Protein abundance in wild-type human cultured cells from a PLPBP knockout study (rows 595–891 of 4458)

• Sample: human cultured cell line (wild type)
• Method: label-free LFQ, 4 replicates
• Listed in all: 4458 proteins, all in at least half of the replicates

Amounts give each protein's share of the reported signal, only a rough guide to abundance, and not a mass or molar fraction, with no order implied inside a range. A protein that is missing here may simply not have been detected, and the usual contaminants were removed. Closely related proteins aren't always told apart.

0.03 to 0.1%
• ACACA
• ADSS2
• AIMP1
• ANXA11
• ANXA2/ANXA2P2
• APMAP
• ARPC2
• BPNT1
• CCDC47
• CTNNA1
• CUL4B
• CYP51A1
• DNAJC7
• ECH1
• EIF3H
• ERP44
• FARSB
• G6PD
• GLS
• H4C1
• HACD3
• HNRNPAB
• HNRNPUL1
• IDH1
• IPO4
• IRS4
• LBR
• LMAN2
• MAPK1
• MCTS1
• MTA2
• MTAP
• NDUFS2
• NSFL1C
• NSUN2
• OTUB1
• PABPC4
• PCBD1
• PIN4
• PPA2
• PPP5C
• PRKAR2A
• PSMD8
• RECQL
• RPL11
• RPS28
• SEPTIN7
• SF1
• SF3A3
• SNRPD2
• SRI
• SRM
• SRP54
• SYAP1
• TFG
• TSN
• UBR4
• USP7
• YBX3

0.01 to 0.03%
• ABCF1
• ABCF2
• ACO1
• ACSL3
• ACTR3
• ADH5
• ADK
• AGL
• AGPS
• AIMP2
• ALDH1B1
• ALDH2
• ALDH9A1
• ALDOC
• AMOT
• ANP32B
• AP1B1
• AP1G1
• AP3B1
• AP3D1
• ARPC1A
• ARPC4
• ATP1B3
• ATP6V1A
• ATXN10
• ATXN2L
• B4E106 (Monocarboxylate transporter 1)
• BANF1
• BLMH
• CAPZB
• CARM1
• CBX3
• CDK2
• CDKN2A
• CLNS1A
• CNOT1
• CNP
• COPG2
• COPS2
• COPS3
• COPZ1
• COX5B
• CRKL
• CSTF2
• CTSD
• CTTN
• CUL1
• CUL2
• CYB5B
• CYC1
• DARS2
• DCTPP1
• DCXR
• DDX19A
• DEK
• DIAPH1
• DLAT
• DNAJA2
• DNMT1
• DPYSL5
• DRG1
• DUT
• DYNC1I2
• DYNC1LI1
• DYNLL2
• DYNLRB1
• EDC4
• EDF1
• EEF1E1
• EHD1
• EIF2A
• EIF3G
• EIF3J
• EIF4B
• ELOC
• ELP1
• EMD
• ENAH
• ENSA
• EPB41L2
• EPHX1
• ERH
• ERLIN2
• ERO1A
• ESYT1
• EWSR1
• FABP5
• FAF2
• FAU
• FDPS
• FUBP3
• FUS
• GATD3
• GEMIN5
• GFM1
• GFPT1
• GLA
• GPS1
• GRSF1
• GSR
• GSTM3
• H2BC14/H2BC15
• HDAC1
• HEXB
• HNRNPF
• HNRNPL
• HNRPA3
• HSD17B12
• HSDL2
• HTATSF1
• IDH2
• IPO9
• JPT1
• JPT2
• KIF11
• KIFBP
• LONP1
• LUC7L2
• LUC7L3
• MAGED2
• MAGOHB
• MANF
• MAP2K1
• MARCKS
• MCCC2
• ME2
• METAP2
• MPI
• MRPS27
• MSH2
• MSH6
• MTCH2
• MTHFD1L
• MTPN
• MYDGF
• MYL12A/MYL12B/MYL9
• MYO6
• NAA10
• NAXE
• NCAPG
• NCBP1
• NCKAP1
• NDUFA9
• NEDD8
• NIPSNAP1
• NMT1
• NOMO2/NOMO3
• NSDHL
• NUP155
• OGA
• OSBPL1A
• P4HA1
• PAFAH1B1
• PAFAH1B3
• PAK2
• PCYOX1
• PDHA1
• PEPD
• PFDN2
• PFKL
• PFKM
• PGLS
• PGM2
• PITPNB
• PMPCA
• PNPT1
• PPAT
• PPID
• PPIF
• PRPS1
• PRRC2C
• PSMD4
• PSME1
• PSME2
• PTGES3
• PUS7
• PYGB
• RAB2A
• RAD23B
• RAD50
• RAP1B/RAP1BL
• RAVER1
• RBM8A
• RDX
• RNF20
• RO60
• RPA3
• RPL35
• RPL36
• RPL38
• RPS23
• RPS27L
• SACM1L
• SAMHD1
• SCFD1
• SDHB
• SEC23IP
• SEC31A
• SEPTIN9
• SLIRP
• SNRPB2
• SNRPE
• SOD2
• SRP14
• SRP68
• SRP72
• SRP9
• SRPRB
• SRSF2
• SRSF3
• SSR4
• SUGT1
• TARDBP
• TCERG1
• TFAM
• TMEM43
• TOMM40
• TPP2
• TPT1
• TRIP13
• TRMT112
• TSFM
• TSNAX
• TUBB6
• TXLNA
• TXNL1
• UBAP2L
• UBE2I
• UBXN1
• UCHL5
• UMPS
• UNC45A
• UQCRB
• USP14
• VBP1
• VPS26A
• XPOT
• ZMPSTE24